Title: MMN10.21 – K-stimulated pyrophosphate-energized sodium pump protein, Arabidopsis thaliana [F4JXE8]

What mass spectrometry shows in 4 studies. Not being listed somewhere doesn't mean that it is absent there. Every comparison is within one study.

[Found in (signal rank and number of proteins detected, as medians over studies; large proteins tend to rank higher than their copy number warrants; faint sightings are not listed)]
* seed	rank 2200 of 7800 (1 study)
* whole plant	rank 4000 of 10000 (1 study)

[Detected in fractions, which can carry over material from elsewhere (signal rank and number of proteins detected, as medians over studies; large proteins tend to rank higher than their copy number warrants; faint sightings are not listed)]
* seed, polysomes	rank 1300 of 5300 (1 study)
* seed, monosomes	rank 1700 of 6300 (1 study)

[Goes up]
* Cvi-0 vs Col-0, imbibed seeds, monosomal fraction, in seeds of Arabidopsis thaliana accession Cvi-0 vs seeds of Arabidopsis thaliana accession Col-0: 2.3-fold (n=3)

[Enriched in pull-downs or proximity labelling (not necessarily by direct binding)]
* CASP1-TurboID vs plasma membrane TurboID (SYP122), in streptavidin pull-downs from roots of Arabidopsis thaliana seedlings fed biotin: 14-fold (n=3)